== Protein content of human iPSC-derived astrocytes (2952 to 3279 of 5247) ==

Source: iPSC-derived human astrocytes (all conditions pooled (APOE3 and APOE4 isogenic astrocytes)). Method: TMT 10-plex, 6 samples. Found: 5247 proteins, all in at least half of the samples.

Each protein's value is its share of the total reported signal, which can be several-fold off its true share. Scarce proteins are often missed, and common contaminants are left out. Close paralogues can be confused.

symbol	protein id	name	share (ppm)
FARP2	O94887	FERM, ARHGEF and pleckstrin domain-containing protein 2	23
UFC1	Q9Y3C8	Ubiquitin-fold modifier-conjugating enzyme 1	23
MAPRE2	Q15555	Microtubule-associated protein RP/EB family member 2	23
ERC1	Q8IUD2	ELKS/Rab6-interacting/CAST family member 1	23
TENM4	Q6N022	Teneurin-4	23
CDK11B/CDK11A	P21127	Cyclin-dependent kinase 11B	23
ARHGAP5	Q13017	Rho GTPase-activating protein 5	23
FNDC3B	Q53EP0	Fibronectin type III domain-containing protein 3B	23
PTP4A1	Q93096	Protein tyrosine phosphatase type IVA 1	23
TEFM	Q96QE5	Transcription elongation factor, mitochondrial	23
POLR2H	P52434	DNA-directed RNA polymerases I, II, and III subunit RPABC3	23
SIPA1L3	O60292	Signal-induced proliferation-associated 1-like protein 3	23
PIK3R4	Q99570	Phosphoinositide 3-kinase regulatory subunit 4	23
DFFA	O00273	DNA fragmentation factor subunit alpha	23
LYPD1	Q8N2G4	Ly6/PLAUR domain-containing protein 1	23
RALGAPB	Q86X10	Ral GTPase-activating protein subunit beta	23
CSRP1	P21291	Cysteine and glycine-rich protein 1	23
MSH2	P43246	DNA mismatch repair protein Msh2	23
TBC1D15	Q8TC07	TBC1 domain family member 15	23
RNPEP	Q9H4A4	Aminopeptidase B	23
ZC3HC1	Q86WB0	Zinc finger C3HC-type protein 1	23
SELENBP1	Q13228	Methanethiol oxidase	23
LRRFIP2	Q9Y608	Leucine-rich repeat flightless-interacting protein 2	23
NDUFA11	Q86Y39	NADH dehydrogenase [ubiquinone] 1 alpha subcomplex subunit 11	23
PNKP	Q96T60	Bifunctional polynucleotide phosphatase/kinase	23
ITGB3	P05106	Integrin beta-3	23
RNPS1	Q15287	RNA-binding protein with serine-rich domain 1	23
PIPSL	A2A3N6	Putative PIP5K1A and PSMD4-like protein	23
GMPPB	Q9Y5P6	Mannose-1-phosphate guanylyltransferase catalytic subunit beta	23
ATG3	Q9NT62	Ubiquitin-like-conjugating enzyme ATG3	23
GABARAP/GABARAPL1	O95166	Gamma-aminobutyric acid receptor-associated protein	23
REXO2	Q9Y3B8	Oligoribonuclease, mitochondrial	23
REEP3	Q6NUK4	Receptor expression-enhancing protein 3	23
EFHD2	Q96C19	EF-hand domain-containing protein D2	23
VPS25	Q9BRG1	Vacuolar protein-sorting-associated protein 25	23
NAXD	Q8IW45	ATP-dependent (S)-NAD(P)H-hydrate dehydratase	23
SERPING1	P05155	Plasma protease C1 inhibitor	23
NCALD	P61601	Neurocalcin-delta	23
COPS2	P61201	COP9 signalosome complex subunit 2	23
PTPRF	P10586	Receptor-type tyrosine-protein phosphatase F	22
CLYBL	Q8N0X4	Citramalyl-CoA lyase, mitochondrial	22
PCNP	Q8WW12	PEST proteolytic signal-containing nuclear protein	22
AGPAT1	Q99943	1-acyl-sn-glycerol-3-phosphate acyltransferase alpha	22
PEF1	Q9UBV8	Peflin	22
EIF4H	Q15056	Eukaryotic translation initiation factor 4H	22
TPD52	P55327	Tumor protein D52	22
HAX1	O00165	HCLS1-associated protein X-1	22
ATPAF2	Q8N5M1	ATP synthase mitochondrial F1 complex assembly factor 2	22
DNAJC19	Q96DA6	Mitochondrial import inner membrane translocase subunit TIM14	22
SIGMAR1	Q99720	Sigma non-opioid intracellular receptor 1	22
JPH2	Q9BR39	Junctophilin-2	22
ZDHHC13	Q8IUH4	Palmitoyltransferase ZDHHC13	22
CTTNBP2NL	Q9P2B4	CTTNBP2 N-terminal-like protein	22
ACAD8	Q9UKU7	Isobutyryl-CoA dehydrogenase, mitochondrial	22
PUDP	Q08623	Pseudouridine-5'-phosphatase	22
RAB3D	O95716	Ras-related protein Rab-3D	22
TMEM132A	Q24JP5	Transmembrane protein 132A	22
RHEB	Q15382	GTP-binding protein Rheb	22
SCYL2	Q6P3W7	SCY1-like protein 2	22
PHF3	Q92576	PHD finger protein 3	22
IFT56	A0AVF1	Intraflagellar transport protein 56	22
DPP6	P42658	A-type potassium channel modulatory protein DPP6	22
UTP20	O75691	Small subunit processome component 20 homolog	22
CROT	Q9UKG9	Peroxisomal carnitine O-octanoyltransferase	22
USE1	Q9NZ43	Vesicle transport protein USE1	22
PREPL	Q4J6C6	Prolyl endopeptidase-like	22
MOB4	Q9Y3A3	MOB-like protein phocein	22
PLXDC2	Q6UX71	Plexin domain-containing protein 2	22
EDNRB	P24530	Endothelin receptor type B	22
HMGA2	P52926	High mobility group protein HMGI-C	22
OXSM	Q9NWU1	3-oxoacyl-[acyl-carrier-protein] synthase, mitochondrial	22
STX17	P56962	Syntaxin-17	22
SLC8A1	P32418	Sodium/calcium exchanger 1	22
LARP4	Q71RC2	La-related protein 4	22
CDK16	Q00536	Cyclin-dependent kinase 16	22
STBD1	O95210	Starch-binding domain-containing protein 1	22
AGO1	Q9UL18	Protein argonaute-1	22
ACAD10	Q6JQN1	Acyl-CoA dehydrogenase family member 10	22
FXR2	P51116	RNA-binding protein FXR2	22
PGM5	Q15124	Phosphoglucomutase-like protein 5	22
DHX38	Q92620	Pre-mRNA-splicing factor ATP-dependent RNA helicase PRP16	22
PRXL2B	Q8TBF2	Prostamide/prostaglandin F synthase	22
VWA5A	O00534	von Willebrand factor A domain-containing protein 5A	22
NDUFS4	O43181	NADH dehydrogenase [ubiquinone] iron-sulfur protein 4, mitochondrial	22
LUC7L3	O95232	Luc7-like protein 3	22
DENND2A	Q9ULE3	DENN domain-containing protein 2A	22
NBN	O60934	Nibrin	22
PEPD	P12955	Xaa-Pro dipeptidase	22
PRRC2C	Q9Y520	Protein PRRC2C	21
TMCO3	Q6UWJ1	Transmembrane and coiled-coil domain-containing protein 3	21
CLGN	O14967	Calmegin	21
CYP27A1	Q02318	Sterol 26-hydroxylase, mitochondrial	21
MAP3K7	O43318	Mitogen-activated protein kinase kinase kinase 7	21
ARFGAP3	Q9NP61	ADP-ribosylation factor GTPase-activating protein 3	21
DNAJB4	Q9UDY4	DnaJ homolog subfamily B member 4	21
GSTZ1	O43708	Maleylacetoacetate isomerase	21
RFC5	P40937	Replication factor C subunit 5	21
KYAT1	Q16773	Kynurenine--oxoglutarate transaminase 1	21
PNP	P00491	Purine nucleoside phosphorylase	21
TK2	O00142	Thymidine kinase 2, mitochondrial	21
FIBP	O43427	Acidic fibroblast growth factor intracellular-binding protein	21
RFC4	P35249	Replication factor C subunit 4	21
ROMO1	P60602	Reactive oxygen species modulator 1	21
MTTP	P55157	Microsomal triglyceride transfer protein large subunit	21
PHC2	Q8IXK0	Polyhomeotic-like protein 2	21
TMEM9B	Q9NQ34	Transmembrane protein 9B	21
PIK3C3	Q8NEB9	Phosphatidylinositol 3-kinase catalytic subunit type 3	21
NOL11	Q9H8H0	Nucleolar protein 11	21
ANK3	Q12955	Ankyrin-3	21
TRIM33	Q9UPN9	E3 ubiquitin-protein ligase TRIM33	21
SELENON	Q9NZV5	Selenoprotein N	21
MBD1	Q9UIS9	Methyl-CpG-binding domain protein 1	21
NFIB	O00712	Nuclear factor 1 B-type	21
TIMM29	Q9BSF4	Mitochondrial import inner membrane translocase subunit Tim29	21
PGM2	Q96G03	Phosphopentomutase	21
SYNE3	Q6ZMZ3	Nesprin-3	21
CDIPT	O14735	CDP-diacylglycerol--inositol 3-phosphatidyltransferase	21
JAM2	P57087	Junctional adhesion molecule B	21
SQSTM1	Q13501	Sequestosome-1	21
CDH11	P55287	Cadherin-11	21
ISOC1	Q96CN7	Isochorismatase domain-containing protein 1	21
GAK	O14976	Cyclin-G-associated kinase	21
SH3BGRL2	Q9UJC5	SH3 domain-binding glutamic acid-rich-like protein 2	21
MYCBP	Q99417	c-Myc-binding protein	21
TIMM8B	Q9Y5J9	Mitochondrial import inner membrane translocase subunit Tim8 B	21
TUBGCP2	Q9BSJ2	Gamma-tubulin complex component 2	21
PTBP3	O95758	Polypyrimidine tract-binding protein 3	21
CD276	Q5ZPR3	CD276 antigen	21
TIGAR	Q9NQ88	Fructose-2,6-bisphosphatase TIGAR	21
RBM34	P42696	RNA-binding protein 34	21
MED23	Q9ULK4	Mediator of RNA polymerase II transcription subunit 23	21
RING1	Q06587	E3 ubiquitin-protein ligase RING1	21
ELN	P15502	Elastin	21
CIAPIN1	Q6FI81	Anamorsin	21
PPIE	Q9UNP9	Peptidyl-prolyl cis-trans isomerase E	21
SLC25A19	Q9HC21	Mitochondrial thiamine pyrophosphate carrier	21
EPN1	Q9Y6I3	Epsin-1	20
MVD	P53602	Diphosphomevalonate decarboxylase	20
GYS1	P13807	Glycogen [starch] synthase, muscle	20
NDUFAF1	Q9Y375	Complex I intermediate-associated protein 30, mitochondrial	20
NDRG2	Q9UN36	Protein NDRG2	20
PTN	P21246	Pleiotrophin	20
CDKN2AIP	Q9NXV6	CDKN2A-interacting protein	20
GTF3C4	Q9UKN8	General transcription factor 3C polypeptide 4	20
EIF3H	O15372	Eukaryotic translation initiation factor 3 subunit H	20
ELP1	O95163	Elongator complex protein 1	20
IFT27	Q9BW83	Intraflagellar transport protein 27 homolog	20
SLC39A6	Q13433	Zinc transporter ZIP6	20
NEO1	Q92859	Neogenin	20
ASH2L	Q9UBL3	Set1/Ash2 histone methyltransferase complex subunit ASH2	20
EPHX2	P34913	Bifunctional epoxide hydrolase 2	20
DDX54	Q8TDD1	ATP-dependent RNA helicase DDX54	20
TSC22D1	Q15714	TSC22 domain family protein 1	20
NEU1	Q99519	Sialidase-1	20
EIF2AK4	Q9P2K8	eIF-2-alpha kinase GCN2	20
TMEM231	Q9H6L2	Transmembrane protein 231	20
TXNIP	Q9H3M7	Thioredoxin-interacting protein	20
HIP1R	O75146	Huntingtin-interacting protein 1-related protein	20
NOC4L	Q9BVI4	Nucleolar complex protein 4 homolog	20
ARSD	P51689	Arylsulfatase D	20
NT5C3A	Q9H0P0	Cytosolic 5'-nucleotidase 3A	20
EP300/CREBBP	Q09472	Histone acetyltransferase p300	20
OPHN1	O60890	Oligophrenin-1	20
LGMN	Q99538	Legumain	20
SNX9	Q9Y5X1	Sorting nexin-9	20
DIMT1	Q9UNQ2	Dimethyladenosine transferase	20
VPS26B	Q4G0F5	Vacuolar protein sorting-associated protein 26B	20
TXNDC17	Q9BRA2	Thioredoxin domain-containing protein 17	20
RINT1	Q6NUQ1	RAD50-interacting protein 1	20
CRELD2	Q6UXH1	Protein disulfide isomerase CRELD2	20
TTC1	Q99614	Tetratricopeptide repeat protein 1	20
EXOG	Q9Y2C4	Nuclease EXOG, mitochondrial	20
AGL	P35573	Glycogen debranching enzyme	20
BCL2L1	Q07817	Bcl-2-like protein 1	20
BPTF	Q12830	Nucleosome-remodeling factor subunit BPTF	20
PDE1C	Q14123	Dual specificity calcium/calmodulin-dependent 3',5'-cyclic nucleotide phosphodiesterase 1C	20
TAB1	Q15750	TGF-beta-activated kinase 1 and MAP3K7-binding protein 1	20
PRPF38A	Q8NAV1	Pre-mRNA-splicing factor 38A	20
IFI35	P80217	Interferon-induced 35 kDa protein	20
GSDME	O60443	Gasdermin-E	20
CUL3	Q13618	Cullin-3	20
ABCB8	Q9NUT2	Mitochondrial potassium channel ATP-binding subunit	20
SMAP1	Q8IYB5	Stromal membrane-associated protein 1	20
NDUFB3	O43676	NADH dehydrogenase [ubiquinone] 1 beta subcomplex subunit 3	20
FAR1	Q8WVX9	Fatty acyl-CoA reductase 1	20
STK24	Q9Y6E0	Serine/threonine-protein kinase 24	20
RRM2B	Q7LG56	Ribonucleoside-diphosphate reductase subunit M2 B	20
DENR	O43583	Density-regulated protein	20
FOCAD	Q5VW36	Focadhesin	20
IGBP1	P78318	Immunoglobulin-binding protein 1	20
EARS2	Q5JPH6	Nondiscriminating glutamyl-tRNA synthetase EARS2, mitochondrial	20
PPP1R12C	Q9BZL4	Protein phosphatase 1 regulatory subunit 12C	20
CFAP20	Q9Y6A4	Cilia- and flagella-associated protein 20	20
BSDC1	Q9NW68	BSD domain-containing protein 1	20
FLAD1	Q8NFF5	FAD synthase	20
EXOC8	Q8IYI6	Exocyst complex component 8	20
AASDHPPT	Q9NRN7	L-aminoadipate-semialdehyde dehydrogenase-phosphopantetheinyl transferase	20
HOOK3	Q86VS8	Protein Hook homolog 3	20
CDC73	Q6P1J9	Parafibromin	20
DENND5B	Q6ZUT9	DENN domain-containing protein 5B	19
CA14	Q9ULX7	Carbonic anhydrase 14	19
HEATR5A	Q86XA9	HEAT repeat-containing protein 5A	19
RFC3	P40938	Replication factor C subunit 3	19
SLC25A15	Q9Y619	Mitochondrial ornithine transporter 1	19
LETMD1	Q6P1Q0	LETM1 domain-containing protein 1	19
GATD1	Q8NB37	Glutamine amidotransferase-like class 1 domain-containing protein 1	19
POLR1E	Q9GZS1	DNA-directed RNA polymerase I subunit RPA49	19
ARL4C	P56559	ADP-ribosylation factor-like protein 4C	19
PDLIM2	Q96JY6	PDZ and LIM domain protein 2	19
METAP2	P50579	Methionine aminopeptidase 2	19
MRPL4	Q9BYD3	Large ribosomal subunit protein uL4m	19
RFC1	P35251	Replication factor C subunit 1	19
STK38/STK38L	Q15208	Serine/threonine-protein kinase 38	19
NANS	Q9NR45	N-acetylneuraminate-9-phosphate synthase	19
GNAI1	P63096	Guanine nucleotide-binding protein G(i) subunit alpha-1	19
UQCC1	Q9NVA1	Ubiquinol-cytochrome c reductase complex assembly factor 1	19
NEDD1	Q8NHV4	Protein NEDD1	19
DCBLD2	Q96PD2	Discoidin, CUB and LCCL domain-containing protein 2	19
ZRANB2	O95218	Zinc finger Ran-binding domain-containing protein 2	19
ZNF579	Q8NAF0	Zinc finger protein 579	19
EPHA3	P29320	Ephrin type-A receptor 3	19
RSPRY1	Q96DX4	RING finger and SPRY domain-containing protein 1	19
PDXK	O00764	Pyridoxal kinase	19
COMMD8	Q9NX08	COMM domain-containing protein 8	19
GTPBP6	O43824	Putative GTP-binding protein 6	19
EXOC3	O60645	Exocyst complex component 3	19
EHBP1	Q8NDI1	EH domain-binding protein 1	19
STAU2	Q9NUL3	Double-stranded RNA-binding protein Staufen homolog 2	19
CSNK2A2	P19784	Casein kinase II subunit alpha'	19
NCAM2	O15394	Neural cell adhesion molecule 2	19
SLC25A40	Q8TBP6	Mitochondrial glutathione transporter SLC25A40	19
CCDC127	Q96BQ5	Coiled-coil domain-containing protein 127	19
SNX27	Q96L92	Sorting nexin-27	19
CAB39	Q9Y376	Calcium-binding protein 39	19
TMT1B	Q6UX53	Thiol S-methyltransferase TMT1B	19
PRCC	Q92733	Proline-rich protein PRCC	19
GK2	Q14410	Glycerol kinase 2	19
CNOT10	Q9H9A5	CCR4-NOT transcription complex subunit 10	19
MOB1B/MOB1A	Q7L9L4	MOB kinase activator 1B	19
UTP15	Q8TED0	U3 small nucleolar RNA-associated protein 15 homolog	19
HDAC1	Q13547	Histone deacetylase 1	19
USP11	P51784	Ubiquitin carboxyl-terminal hydrolase 11	19
CCDC93	Q567U6	Coiled-coil domain-containing protein 93	19
JAG1	P78504	Protein jagged-1	19
MMGT1	Q8N4V1	ER membrane protein complex subunit 5	19
EEF1A2	Q05639	Elongation factor 1-alpha 2	19
PPP2CA	P67775	Serine/threonine-protein phosphatase 2A catalytic subunit alpha isoform	19
NHLRC3	Q5JS37	NHL repeat-containing protein 3	19
ARID2	Q68CP9	AT-rich interactive domain-containing protein 2	19
MAN1A2	O60476	Mannosyl-oligosaccharide 1,2-alpha-mannosidase IB	19
MAPK14	Q16539	Mitogen-activated protein kinase 14	19
RFC2	P35250	Replication factor C subunit 2	19
ARIH1	Q9Y4X5	E3 ubiquitin-protein ligase ARIH1	19
TMSB10	P63313	Thymosin beta-10	19
YIPF4	Q9BSR8	Protein YIPF4	19
PCYOX1L	Q8NBM8	Prenylcysteine oxidase 1-like	18
HDAC2	Q92769	Histone deacetylase 2	18
TCF25	Q9BQ70	Ribosome quality control complex subunit TCF25	18
TUBGCP3	Q96CW5	Gamma-tubulin complex component 3	18
SLC25A46	Q96AG3	Mitochondrial outer membrane protein SLC25A46	18
HDAC6	Q9UBN7	Protein deacetylase HDAC6	18
STX2	P32856	Syntaxin-2	18
CCM2	Q9BSQ5	Cerebral cavernous malformations 2 protein	18
RAP2B	P61225	Ras-related protein Rap-2b	18
CBR3	O75828	Carbonyl reductase [NADPH] 3	18
POLR2C	P19387	DNA-directed RNA polymerase II subunit RPB3	18
AEBP1	Q8IUX7	Adipocyte enhancer-binding protein 1	18
GIGYF2	Q6Y7W6	GRB10-interacting GYF protein 2	18
PAXBP1	Q9Y5B6	PAX3- and PAX7-binding protein 1	18
ENTPD5	O75356	Nucleoside diphosphate phosphatase ENTPD5	18
LYRM2	Q9NU23	LYR motif-containing protein 2	18
LARP7	Q4G0J3	La-related protein 7	18
THBS3	P49746	Thrombospondin-3	18
FHL2	Q14192	Four and a half LIM domains protein 2	18
NDUFB7	P17568	NADH dehydrogenase [ubiquinone] 1 beta subcomplex subunit 7	18
VPS39	Q96JC1	Vam6/Vps39-like protein	18
RAP2C	Q9Y3L5	Ras-related protein Rap-2c	18
MRPL42	Q9Y6G3	Large ribosomal subunit protein mL42	18
BNIP1	Q12981	Vesicle transport protein SEC20	18
RBM27	Q9P2N5	RNA-binding protein 27	18
PSMB9	P28065	Proteasome subunit beta type-9	18
TRIO	O75962	Triple functional domain protein	18
ASCC3	Q8N3C0	Activating signal cointegrator 1 complex subunit 3	18
DAGLB	Q8NCG7	Diacylglycerol lipase-beta	18
GRB2	P62993	Growth factor receptor-bound protein 2	18
RAB29	O14966	Ras-related protein Rab-7L1	18
CHMP4A	Q9BY43	Charged multivesicular body protein 4a	18
HTT	P42858	Huntingtin	18
COG3	Q96JB2	Conserved oligomeric Golgi complex subunit 3	18
RUFY1	Q96T51	RUN and FYVE domain-containing protein 1	18
MPV17	P39210	Mitochondrial inner membrane protein Mpv17	18
CHD7/CHD9	Q9P2D1	Chromodomain-helicase-DNA-binding protein 7	18
C2CD5	Q86YS7	C2 domain-containing protein 5	18
ZMYM4	Q5VZL5	Zinc finger MYM-type protein 4	18
C11orf98	E9PRG8	Uncharacterized protein C11orf98	18
NELFA	Q9H3P2	Negative elongation factor A	18
THYN1	Q9P016	Thymocyte nuclear protein 1	18
ACTR10	Q9NZ32	Actin-related protein 10	18
PRKAR2B	P31323	cAMP-dependent protein kinase type II-beta regulatory subunit	18
UBL5	Q9BZL1	Ubiquitin-like protein 5	18
AQR	O60306	RNA helicase aquarius	18
TFIP11	Q9UBB9	Tuftelin-interacting protein 11	18
TRIOBP	Q9H2D6	TRIO and F-actin-binding protein	18
DOCK11	Q5JSL3	Dedicator of cytokinesis protein 11	18
GTF3C2	Q8WUA4	General transcription factor 3C polypeptide 2	18
DRG2	P55039	Developmentally-regulated GTP-binding protein 2	18
TGFB2	P61812	Transforming growth factor beta-2 proprotein	18
MUL1	Q969V5	Mitochondrial ubiquitin ligase activator of NFKB 1	18
MFAP1	P55081	Microfibrillar-associated protein 1	18
VAMP5	O95183	Vesicle-associated membrane protein 5	18
TRA2A	Q13595	Transformer-2 protein homolog alpha	18
NME4	O00746	Nucleoside diphosphate kinase, mitochondrial	18
PRPSAP1	Q14558	Phosphoribosyl pyrophosphate synthase-associated protein 1	18
CPNE8/CPNE5	Q86YQ8	Copine-8	18
SNRNP27	Q8WVK2	U4/U6.U5 small nuclear ribonucleoprotein 27 kDa protein	18
HDHD3	Q9BSH5	Haloacid dehalogenase-like hydrolase domain-containing protein 3	18
TMEM126B	Q8IUX1	Complex I assembly factor TMEM126B, mitochondrial	18
RCC2	Q9P258	Protein RCC2	18
GNL2	Q13823	Nucleolar GTP-binding protein 2	18
LSM7	Q9UK45	U6 snRNA-associated Sm-like protein LSm7	17
DRAP1	Q14919	Dr1-associated corepressor	17
RBM15	Q96T37	RNA-binding protein 15	17
PHF5A	Q7RTV0	PHD finger-like domain-containing protein 5A	17
MRM3	Q9HC36	rRNA methyltransferase 3, mitochondrial	17
STK39	Q9UEW8	STE20/SPS1-related proline-alanine-rich protein kinase	17
HSPA14	Q0VDF9	Heat shock 70 kDa protein 14	17
EHMT2	Q96KQ7	Histone-lysine N-methyltransferase EHMT2	17
ADPRS	Q9NX46	ADP-ribosylhydrolase ARH3	17